Homo sapiens RAB2 – RAB2, member RAS oncogene family, isoform CRA_a

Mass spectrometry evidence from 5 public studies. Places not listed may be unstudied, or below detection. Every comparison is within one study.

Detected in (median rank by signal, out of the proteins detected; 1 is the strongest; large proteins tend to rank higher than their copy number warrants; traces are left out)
- hTERT-BJ-5ta fibroblasts | no. 210 of 2300 (1 study)
- coronary artery smooth muscle cells | no. 540 of 3600 (2 studies, 430 to 650)
- T24 cells | no. 2300 of 5700 (1 study)
- blood platelets | no. 2600 of 4100 (1 study)